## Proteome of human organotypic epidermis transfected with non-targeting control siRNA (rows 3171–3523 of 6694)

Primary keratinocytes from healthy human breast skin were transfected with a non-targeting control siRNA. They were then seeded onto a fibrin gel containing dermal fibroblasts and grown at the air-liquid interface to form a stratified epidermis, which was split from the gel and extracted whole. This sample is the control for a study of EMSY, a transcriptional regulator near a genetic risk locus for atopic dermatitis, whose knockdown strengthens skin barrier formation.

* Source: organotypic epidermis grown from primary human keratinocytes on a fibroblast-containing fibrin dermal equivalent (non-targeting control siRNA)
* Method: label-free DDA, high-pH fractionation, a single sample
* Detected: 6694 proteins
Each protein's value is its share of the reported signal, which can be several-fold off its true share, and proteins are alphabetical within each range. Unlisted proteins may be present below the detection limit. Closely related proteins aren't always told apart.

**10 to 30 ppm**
* AAGAB, Alpha- and gamma-adaptin-binding protein p34 [Q6PD74]
* AATF, Protein AATF [Q9NY61]
* ACOT11, Acyl-coenzyme A thioesterase 11 [Q8WXI4]
* ACP2, Lysosomal acid phosphatase [P11117]
* ADAM17, Disintegrin and metalloproteinase domain-containing protein 17 [P78536]
* AGPAT5, 1-acyl-sn-glycerol-3-phosphate acyltransferase epsilon [Q9NUQ2]
* AHCYL2, Adenosylhomocysteinase 3 [Q96HN2]
* AKT1, RAC-alpha serine/threonine-protein kinase [P31749]
* AKT2, RAC-beta serine/threonine-protein kinase [P31751]
* ALG9, Alpha-1,2-mannosyltransferase ALG9 [Q9H6U8]
* AMDHD2, N-acetylglucosamine-6-phosphate deacetylase [Q9Y303]
* ANAPC7, Anaphase-promoting complex subunit 7 [Q9UJX3]
* AP5S1, AP-5 complex subunit sigma-1 [Q9NUS5]
* ARAF, Serine/threonine-protein kinase A-Raf [P10398]
* ARHGAP35, Rho GTPase-activating protein 35 [Q9NRY4]
* ARHGEF12, Rho guanine nucleotide exchange factor 12 [Q9NZN5]
* ARHGEF16, Rho guanine nucleotide exchange factor 16 [Q5VV41]
* ARID1A, AT-rich interactive domain-containing protein 1A [O14497]
* ARMC8, Armadillo repeat-containing protein 8 [Q8IUR7]
* ARMCX3, Armadillo repeat-containing X-linked protein 3 [Q9UH62]
* ASAP2, Arf-GAP with SH3 domain, ANK repeat and PH domain-containing protein 2 [O43150]
* ASCC1, Activating signal cointegrator 1 complex subunit 1 [Q8N9N2]
* ATP6V0A2, V-type proton ATPase 116 kDa subunit a 2 [Q9Y487]
* ATP8B1, Phospholipid-transporting ATPase IC [O43520]
* B4DRY0, cDNA FLJ54379, highly similar to Keratin, type II cytoskeletal 6E
* B4GALT1, Beta-1,4-galactosyltransferase 1 [P15291]
* BABAM2, BRISC and BRCA1-A complex member 2 [Q9NXR7]
* BAK1, Bcl-2 homologous antagonist/killer [Q16611]
* BCAS2, Pre-mRNA-splicing factor SPF27 [O75934]
* BCR, Breakpoint cluster region protein [P11274]
* BLOC1S1, Biogenesis of lysosome-related organelles complex 1 subunit 1 [P78537]
* BNIP2, BCL2/adenovirus E1B 19 kDa protein-interacting protein 2 [Q12982]
* BORCS7, BLOC-1-related complex subunit 7 [Q96B45]
* BPIFC, BPI fold-containing family C protein [Q8NFQ6]
* BRAT1, Integrator complex assembly factor BRAT1 [Q6PJG6]
* BTAF1, TATA-binding protein-associated factor 172 [O14981]
* C8orf82, UPF0598 protein C8orf82 [Q6P1X6]
* CALML3, Calmodulin-like protein 3 [P27482]
* CAPN7, Calpain-7 [Q9Y6W3]
* CASP8, Caspase-8 [Q14790]
* CCDC90B, Coiled-coil domain-containing protein 90B, mitochondrial [Q9GZT6]
* CDC23, Cell division cycle protein 23 homolog [Q9UJX2]
* CDC42EP1, Cdc42 effector protein 1 [Q00587]
* CDH13, Cadherin-13 [P55290]
* CDK6, Cyclin-dependent kinase 6 [Q00534]
* CDK9, Cyclin-dependent kinase 9 [P50750]
* CDKN2A, Cyclin-dependent kinase inhibitor 2A [P42771]
* CDYL, Chromodomain Y-like protein [Q9Y232]
* CEMIP2, Cell surface hyaluronidase CEMIP2 [Q9UHN6]
* CEP170B, Centrosomal protein of 170 kDa protein B [Q9Y4F5]
* CERS4, Ceramide synthase 4 [Q9HA82]
* CISD2, CDGSH iron-sulfur domain-containing protein 2 [Q8N5K1]
* CLDN7, Claudin-7 [O95471]
* CLEC16A, Protein CLEC16A [Q2KHT3]
* CLPB, Mitochondrial disaggregase [Q9H078]
* CMIP, C-Maf-inducing protein [Q8IY22]
* COBLL1, Cordon-bleu protein-like 1 [Q53SF7]
* COIL, Coilin [P38432]
* COL6A1, Collagen alpha-1(VI) chain [P12109]
* COL6A3, Collagen alpha-3(VI) chain [P12111]
* COPS7B, COP9 signalosome complex subunit 7b [Q9H9Q2]
* COTL1, Coactosin-like protein [Q14019]
* CPSF3, Cleavage and polyadenylation specificity factor subunit 3 [Q9UKF6]
* CPT1A, Carnitine O-palmitoyltransferase 1, liver isoform [P50416]
* CPTP, Ceramide-1-phosphate transfer protein [Q5TA50]
* CRAT, Carnitine O-acetyltransferase [P43155]
* CSTF1, Cleavage stimulation factor subunit 1 [Q05048]
* CTDP1, RNA polymerase II subunit A C-terminal domain phosphatase [Q9Y5B0]
* CTR9, RNA polymerase-associated protein CTR9 homolog [Q6PD62]
* CZIB, CXXC motif containing zinc binding protein [Q9NWV4]
* DAPK2, Death-associated protein kinase 2 [Q9UIK4]
* DCTN3, Dynactin subunit 3 [O75935]
* DCTN5, Dynactin subunit 5 [Q9BTE1]
* DDX27, Probable ATP-dependent RNA helicase DDX27 [Q96GQ7]
* DDX39A, ATP-dependent RNA helicase DDX39A [O00148]
* DDX41, Probable ATP-dependent RNA helicase DDX41 [Q9UJV9]
* DDX47, Probable ATP-dependent RNA helicase DDX47 [Q9H0S4]
* DDX52, Probable ATP-dependent RNA helicase DDX52 [Q9Y2R4]
* DDX54, ATP-dependent RNA helicase DDX54 [Q8TDD1]
* DGUOK, Deoxyguanosine kinase, mitochondrial [Q16854]
* DHRS4/DHRS4L2, Dehydrogenase/reductase SDR family member 4 [Q9BTZ2]
* DHX16, Pre-mRNA-splicing factor ATP-dependent RNA helicase DHX16 [Q7YR39]
* DHX32, Putative pre-mRNA-splicing factor ATP-dependent RNA helicase DHX32 [Q7L7V1]
* DHX8, ATP-dependent RNA helicase DHX8 [Q14562]
* DNAJC2, DnaJ homolog subfamily C member 2 [Q99543]
* DNAJC5, DnaJ homolog subfamily C member 5 [Q9H3Z4]
* DOCK5, Dedicator of cytokinesis protein 5 [Q9H7D0]
* DOP1A, Protein DOP1A [Q5JWR5]
* DPH5, Diphthine methyl ester synthase [Q9H2P9]
* DUSP23, Dual specificity protein phosphatase 23 [Q9BVJ7]
* DVL1, Segment polarity protein dishevelled homolog DVL-1 [O14640]
* DVL3, Segment polarity protein dishevelled homolog DVL-3 [Q92997]
* DYSF, Dysferlin [O75923]
* EBNA1BP2, Probable rRNA-processing protein EBP2 [Q99848]
* EFNB2, Ephrin-B2 [P52799]
* EHBP1, EH domain-binding protein 1 [Q8NDI1]
* EIF4E2, Eukaryotic translation initiation factor 4E type 2 [O60573]
* ELP3, Elongator complex protein 3 [Q9H9T3]
* ENDOU, Uridylate-specific endoribonuclease [P21128]
* ENOSF1, Mitochondrial enolase superfamily member 1 [Q7L5Y1]
* ESPN, Espin [B1AK53]
* ESYT3, Extended synaptotagmin-3 [A0FGR9]
* EXOSC2, Exosome complex component RRP4 [Q13868]
* EXOSC5, Exosome complex component RRP46 [Q9NQT4]
* EXOSC9, Exosome complex component RRP45 [Q06265]
* F13A1, Coagulation factor XIII A chain [P00488]
* F3, Tissue factor [P13726]
* FAM114A2, Protein FAM114A2 [Q9NRY5]
* FAM162A, Protein FAM162A [Q96A26]
* FARS2, Phenylalanine--tRNA ligase, mitochondrial [O95363]
* FBXO3, F-box only protein 3 [Q9UK99]
* FBXO7, F-box only protein 7 [Q9Y3I1]
* FBXW2, F-box/WD repeat-containing protein 2 [Q9UKT8]
* FECH, Ferrochelatase, mitochondrial [P22830]
* FIP1L1, Pre-mRNA 3'-end-processing factor FIP1 [Q6UN15]
* FKBP5, Peptidyl-prolyl cis-trans isomerase FKBP5 [Q13451]
* FKBP8, Peptidyl-prolyl cis-trans isomerase FKBP8 [Q14318]
* FNBP1L, Formin-binding protein 1-like [Q5T0N5]
* FOSL2, Fos-related antigen 2 [P15408]
* FPGT, Fucose-1-phosphate guanylyltransferase [O14772]
* FUT3/FUT5, 3-galactosyl-N-acetylglucosaminide 4-alpha-L-fucosyltransferase FUT3 [P21217]
* GALK2, N-acetylgalactosamine kinase [Q01415]
* GALNS, N-acetylgalactosamine-6-sulfatase [P34059]
* GALNT7, N-acetylgalactosaminyltransferase 7 [Q86SF2]
* GCDH, Glutaryl-CoA dehydrogenase, mitochondrial [Q92947]
* GEMIN5, Gem-associated protein 5 [Q8TEQ6]
* GGA1, ADP-ribosylation factor-binding protein GGA1 [Q9UJY5]
* GGCX, Vitamin K-dependent gamma-carboxylase [P38435]
* GGPS1, Geranylgeranyl pyrophosphate synthase [O95749]
* GHITM, Growth hormone-inducible transmembrane protein [Q9H3K2]
* GIT2, ARF GTPase-activating protein GIT2 [Q14161]
* GLRX5, Glutaredoxin-related protein 5, mitochondrial [Q86SX6]
* GMIP, GEM-interacting protein [Q9P107]
* GOLGA3, Golgin subfamily A member 3 [Q08378]
* GOLGA5, Golgin subfamily A member 5 [Q8TBA6]
* GPD1L, Glycerol-3-phosphate dehydrogenase 1-like protein [Q8N335]
* GRSF1, G-rich sequence factor 1 [Q12849]
* GSTA4, Glutathione S-transferase A4 [O15217]
* GTF2F1, General transcription factor IIF subunit 1 [P35269]
* GTF3C4, General transcription factor 3C polypeptide 4 [Q9UKN8]
* HDDC2, 5'-deoxynucleotidase HDDC2 [Q7Z4H3]
* HECTD4, Probable E3 ubiquitin-protein ligase HECTD4 [Q9Y4D8]
* HELZ2, 3'-5' exoribonuclease HELZ2 [Q9BYK8]
* HERC2, E3 ubiquitin-protein ligase HERC2 [O95714]
* HGH1, Protein HGH1 homolog [Q9BTY7]
* HMGA1, High mobility group protein HMG-I/HMG-Y [P17096]
* HMGB2, High mobility group protein B2 [P26583]
* HOMER2, Homer protein homolog 2 [Q9NSB8]
* HSDL1, Inactive hydroxysteroid dehydrogenase-like protein 1 [Q3SXM5]
* HYCC1, Hyccin [Q9BYI3]
* IBA57, Iron-sulfur cluster assembly factor IBA57, mitochondrial [Q5T440]
* IFI35, Interferon-induced 35 kDa protein [P80217]
* IFIH1, Interferon-induced helicase C domain-containing protein 1 [Q9BYX4]
* IL36G, Interleukin-36 gamma [Q9NZH8]
* ILKAP, Integrin-linked kinase-associated serine/threonine phosphatase 2C [Q9H0C8]
* INPP5A, Inositol polyphosphate-5-phosphatase A [Q14642]
* INTS13, Integrator complex subunit 13 [Q9NVM9]
* INTS4, Integrator complex subunit 4 [Q96HW7]
* IPO13, Importin-13 [O94829]
* IPO8, Importin-8 [O15397]
* IVNS1ABP, Influenza virus NS1A-binding protein [Q9Y6Y0]
* JAK1, Tyrosine-protein kinase JAK1 [P23458]
* JMJD7, Bifunctional peptidase and (3S)-lysyl hydroxylase JMJD7 [P0C870]
* JUNB, Transcription factor JunB [P17275]
* KGD4, Alpha-ketoglutarate dehydrogenase component 4 [P82909]
* KIAA0930, Uncharacterized protein KIAA0930 [Q6ICG6]
* KIF1C, Kinesin-like protein KIF1C [O43896]
* KPNA2, Importin subunit alpha-1 [P52292]
* LAMTOR4, Ragulator complex protein LAMTOR4 [Q0VGL1]
* LDLRAP1, Low density lipoprotein receptor adapter protein 1 [Q5SW96]
* LIMS1, LIM and senescent cell antigen-like-containing domain protein 1 [P48059]
* LIN7C, Protein lin-7 homolog C [Q9NUP9]
* LMAN2L, VIP36-like protein [Q9H0V9]
* LMF1, Lipase maturation factor 1 [Q96S06]
* LPCAT4, Lysophospholipid acyltransferase LPCAT4 [Q643R3]
* LPIN1, Phosphatidate phosphatase LPIN1 [Q14693]
* LRRFIP1, Leucine-rich repeat flightless-interacting protein 1 [Q32MZ4]
* LSM1, U6 snRNA-associated Sm-like protein LSm1 [O15116]
* LSM12, Protein LSM12 [Q3MHD2]
* LSM7, U6 snRNA-associated Sm-like protein LSm7 [Q9UK45]
* LUZP1, Leucine zipper protein 1 [Q86V48]
* MAN1A2, Mannosyl-oligosaccharide 1,2-alpha-mannosidase IB [O60476]
* MCAT, Malonyl-CoA-acyl carrier protein transacylase, mitochondrial [Q8IVS2]
* MCM7, DNA replication licensing factor MCM7 [P33993]
* MCUB, Calcium uniporter regulatory subunit MCUb, mitochondrial [Q9NWR8]
* MDN1, Midasin [Q9NU22]
* MED1, Mediator of RNA polymerase II transcription subunit 1 [Q15648]
* MED14, Mediator of RNA polymerase II transcription subunit 14 [O60244]
* MED15, Mediator of RNA polymerase II transcription subunit 15 [Q96RN5]
* MIOS, GATOR2 complex protein MIOS [Q9NXC5]
* MLST8, Target of rapamycin complex subunit LST8 [Q9BVC4]
* MOB2, MOB kinase activator 2 [Q70IA6]
* MON1B, Vacuolar fusion protein MON1 homolog B [Q7L1V2]
* MORC3, MORC family CW-type zinc finger protein 3 [Q14149]
* MPDU1, Mannose-P-dolichol utilization defect 1 protein [J3QS48]
* MRPL17, Large ribosomal subunit protein bL17m [Q9NRX2]
* MRPS17, Small ribosomal subunit protein uS17m [Q9Y2R5]
* MRPS18B, Small ribosomal subunit protein mS40 [Q9Y676]
* MRPS31, Small ribosomal subunit protein mS31 [Q92665]
* MRPS34, Small ribosomal subunit protein mS34 [P82930]
* MRPS5, Small ribosomal subunit protein uS5m [P82675]
* MRPS6, Small ribosomal subunit protein bS6m [P82932]
* MTA3, Metastasis-associated protein MTA3 [Q9BTC8]
* MTIF2, Translation initiation factor IF-2, mitochondrial [P46199]
* MTMR12, Myotubularin-related protein 12 [Q9C0I1]
* MTMR14, Phosphatidylinositol-3,5-bisphosphate 3-phosphatase MTMR14 [Q8NCE2]
* MYO10, Unconventional myosin-X [Q9HD67]
* NDUFA2, NADH dehydrogenase [ubiquinone] 1 alpha subcomplex subunit 2 [O43678]
* NDUFB5, NADH dehydrogenase [ubiquinone] 1 beta subcomplex subunit 5, mitochondrial [O43674]
* NDUFB6, NADH dehydrogenase [ubiquinone] 1 beta subcomplex subunit 6 [O95139]
* NECTIN1, Nectin-1 [Q15223]
* NEK9, Serine/threonine-protein kinase Nek9 [Q8TD19]
* NHSL3, NHS-like protein 3 [Q9P206]
* NME3, Nucleoside diphosphate kinase 3 [Q13232]
* NOC4L, Nucleolar complex protein 4 homolog [Q9BVI4]
* NOP2, 28S rRNA (cytosine(4447)-C(5))-methyltransferase [P46087]
* NRM, Nurim [Q8IXM6]
* NUDT9, ADP-ribose pyrophosphatase, mitochondrial [Q9BW91]
* NUFIP2, FMR1-interacting protein NUFIP2 [Q7Z417]
* OSBPL10, Oxysterol-binding protein-related protein 10 [Q9BXB5]
* OSBPL11, Oxysterol-binding protein-related protein 11 [Q9BXB4]
* OTULIN, Ubiquitin thioesterase otulin [Q96BN8]
* PAQR7, Membrane progestin receptor alpha [Q86WK9]
* PCCA, Propionyl-CoA carboxylase alpha chain, mitochondrial [P05165]
* PCDH1, Protocadherin-1 [Q08174]
* PDCL3, Phosducin-like protein 3 [Q9H2J4]
* PDZD8, PDZ domain-containing protein 8 [Q8NEN9]
* PEX3, Peroxisomal biogenesis factor 3 [P56589]
* PIGG, GPI ethanolamine phosphate transferase 2, catalytic subunit [Q5H8A4]
* PIGO, GPI ethanolamine phosphate transferase 3, catalytic subunit [Q8TEQ8]
* PIP4K2B, Phosphatidylinositol 5-phosphate 4-kinase type-2 beta [P78356]
* PITHD1, PITH domain-containing protein 1 [Q9GZP4]
* PLEK2, Pleckstrin-2 [Q9NYT0]
* PLEKHG3, Pleckstrin homology domain-containing family G member 3 [A1L390]
* PLP2, Proteolipid protein 2 [Q04941]
* PLPP6, Polyisoprenoid diphosphate/phosphate phosphohydrolase PLPP6 [Q8IY26]
* PLRG1, Pleiotropic regulator 1 [O43660]
* PLS1, Plastin-1 [Q14651]
* PNN, Pinin [Q9H307]
* POLB, DNA polymerase beta [P06746]
* PPM1B, Protein phosphatase 1B [O75688]
* PPP1R21, Protein phosphatase 1 regulatory subunit 21 [Q6ZMI0]
* PPP2R1B, Serine/threonine-protein phosphatase 2A 65 kDa regulatory subunit A beta isoform [P30154]
* PRKAB2, 5'-AMP-activated protein kinase subunit beta-2 [O43741]
* PROCR, Endothelial protein C receptor [Q9UNN8]
* PRUNE1, Exopolyphosphatase PRUNE1 [Q86TP1]
* PSMB10, Proteasome subunit beta type-10 [P40306]
* PSTPIP2, Proline-serine-threonine phosphatase-interacting protein 2 [Q9H939]
* PTDSS2, Phosphatidylserine synthase 2 [Q9BVG9]
* PTEN, Phosphatidylinositol 3,4,5-trisphosphate 3-phosphatase and dual-specificity protein phosphatase PTEN [P60484]
* PTGR2, Prostaglandin reductase 2 [Q8N8N7]
* PXN, Paxillin [P49023]
* PYDC1, Pyrin domain-containing protein 1 [Q8WXC3]
* Q86U75
* QNG1, Queuosine 5'-phosphate N-glycosylase/hydrolase [Q5T6V5]
* QRSL1, Glutamyl-tRNA(Gln) amidotransferase subunit A, mitochondrial [Q9H0R6]
* RAB12, Ras-related protein Rab-12 [Q6IQ22]
* RAB24, Ras-related protein Rab-24 [Q969Q5]
* RAB4B, Ras-related protein Rab-4B [P61018]
* RAD21, Double-strand-break repair protein rad21 homolog [O60216]
* RAVER1, Ribonucleoprotein PTB-binding 1 [Q8IY67]
* RBM12B, RNA-binding protein 12B [Q8IXT5]
* RBM4, RNA-binding protein 4 [Q9BWF3]
* RHOB, Rho-related GTP-binding protein RhoB [P62745]
* RICTOR, Rapamycin-insensitive companion of mTOR [Q6R327]
* RIOK3, Serine/threonine-protein kinase RIO3 [O14730]
* RIPK2, Receptor-interacting serine/threonine-protein kinase 2 [O43353]
* RMND5A, E3 ubiquitin-protein transferase RMND5A [Q9H871]
* RNF31, E3 ubiquitin-protein ligase RNF31 [Q96EP0]
* ROCK2, Rho-associated protein kinase 2 [O75116]
* RP2, Protein XRP2 [O75695]
* RPS18, Small ribosomal subunit protein uS13 [G1TPG3]
* RPTOR, Regulatory-associated protein of mTOR [Q8N122]
* RRS1, Ribosome biogenesis regulatory protein homolog [Q15050]
* RUFY1, RUN and FYVE domain-containing protein 1 [Q96T51]
* RUFY3, Protein RUFY3 [Q7L099]
* RWDD1, RWD domain-containing protein 1 [Q9H446]
* SAMD4B, Protein Smaug homolog 2 [Q5PRF9]
* SAP18, Histone deacetylase complex subunit SAP18 [O00422]
* SCAF4, SR-related and CTD-associated factor 4 [O95104]
* SCLY, Selenocysteine lyase [Q96I15]
* SDF2, Stromal cell-derived factor 2 [Q99470]
* SDF4, 45 kDa calcium-binding protein [Q9BRK5]
* SDR39U1, Epimerase family protein SDR39U1 [Q9NRG7]
* SF3B6, Splicing factor 3B subunit 6 [Q9Y3B4]
* SIL1, Nucleotide exchange factor SIL1 [Q9H173]
* SLC25A29, Mitochondrial basic amino acids transporter [Q8N8R3]
* SMARCE1, SWI/SNF-related matrix-associated actin-dependent regulator of chromatin subfamily E member 1 [Q969G3]
* SMC1A, Structural maintenance of chromosomes protein 1A [Q14683]
* SNRNP40, U5 small nuclear ribonucleoprotein 40 kDa protein [Q96DI7]
* SNRPA, U1 small nuclear ribonucleoprotein A [P09012]
* SPARC, SPARC [P09486]
* SPAST, Spastin [Q9UBP0]
* SPECC1, Cytospin-B [Q5M775]
* SPG21, Maspardin [Q9NZD8]
* SRSF9, Serine/arginine-rich splicing factor 9 [Q13242]
* STAM2, Signal transducing adapter molecule 2 [O75886]
* STAMBP, STAM-binding protein [O95630]
* STX8, Syntaxin-8 [Q9UNK0]
* TANC1, Protein TANC1 [Q9C0D5]
* TAOK1, Serine/threonine-protein kinase TAO1 [Q7L7X3]
* TCF25, Ribosome quality control complex subunit TCF25 [Q9BQ70]
* TEX264, Testis-expressed protein 264 [Q9Y6I9]
* TFAP2A, Transcription factor AP-2-alpha [P05549]
* TGM2, Protein-glutamine gamma-glutamyltransferase 2 [P21980]
* THBS2, Thrombospondin-2 [P35442]
* THOC6, THO complex subunit 6 [Q86W42]
* TMEM165, Putative divalent cation/proton antiporter TMEM165 [Q9HC07]
* TMEM222, Transmembrane protein 222 [Q9H0R3]
* TMEM41A, Transmembrane protein 41A [Q96HV5]
* TPRXL [E9PNC5]
* TRAF2, TNF receptor-associated factor 2 [Q12933]
* TRAF6, TNF receptor-associated factor 6 [Q9Y4K3]
* TRAPPC1, Trafficking protein particle complex subunit 1 [Q9Y5R8]
* TRAPPC12, Trafficking protein particle complex subunit 12 [Q8WVT3]
* TRAPPC13, Trafficking protein particle complex subunit 13 [A5PLN9]
* TRAPPC3, Trafficking protein particle complex subunit 3 [O43617]
* TRAPPC4, Trafficking protein particle complex subunit 4 [Q9Y296]
* TSC1, Hamartin [Q92574]
* TTC39C, Tetratricopeptide repeat protein 39C [Q8N584]
* TTPAL, Alpha-tocopherol transfer protein-like [Q9BTX7]
* tubb2 [F1QKY8]
* TUFT1, Tuftelin [Q9NNX1]
* UBA7, Ubiquitin-like modifier-activating enzyme 7 [P41226]
* UBE2A, Ubiquitin-conjugating enzyme E2 A [P49459]
* UBE2D1, Ubiquitin-conjugating enzyme E2 D1 [P51668]
* UBR1, E3 ubiquitin-protein ligase UBR1 [Q8IWV7]
* URB1, Nucleolar pre-ribosomal-associated protein 1 [O60287]
* USE1, Vesicle transport protein USE1 [Q9NZ43]
* USP25, Ubiquitin carboxyl-terminal hydrolase 25 [Q9UHP3]
* USP40, Ubiquitin carboxyl-terminal hydrolase 40 [Q9NVE5]
* UTP14A, U3 small nucleolar RNA-associated protein 14 homolog A [Q9BVJ6]
* VARS2, Valine--tRNA ligase, mitochondrial [Q5ST30]
* VCPIP1, Deubiquitinating protein VCPIP1 [Q96JH7]
* VPS37C, Vacuolar protein sorting-associated protein 37C [A5D8V6]
* VRK2, Serine/threonine-protein kinase VRK2 [Q86Y07]
* WBP11, WW domain-binding protein 11 [Q9Y2W2]
* WDFY3, WD repeat and FYVE domain-containing protein 3 [Q8IZQ1]
* WDR13, WD repeat-containing protein 13 [Q9H1Z4]
* WDR45B, WD repeat domain phosphoinositide-interacting protein 3 [Q5MNZ6]
* WDR48, WD repeat-containing protein 48 [Q8TAF3]
* WDR91, WD repeat-containing protein 91 [A4D1P6]
* XAB2, Pre-mRNA-splicing factor SYF1 [Q9HCS7]
* YAP1, Transcriptional coactivator YAP1 [P46937]
* YIF1B, Protein YIF1B [Q5BJH7]
* YLPM1, YLP motif-containing protein 1 [P49750]
* YME1L1, ATP-dependent zinc metalloprotease YME1L1 [Q96TA2]
* YTHDF2, YTH domain-containing family protein 2 [Q9Y5A9]
* YTHDF3, YTH domain-containing family protein 3 [A0A024R7W5]
* ZC3H14, Zinc finger CCCH domain-containing protein 14 [Q6PJT7]
* ZFYVE1, Zinc finger FYVE domain-containing protein 1 [Q9HBF4]
* ZNF622, Cytoplasmic 60S subunit biogenesis factor ZNF622 [Q969S3]
* ZNG1A/ZNG1B/ZNG1C/…, Zinc-regulated GTPase metalloprotein activator 1A [Q9BRT8]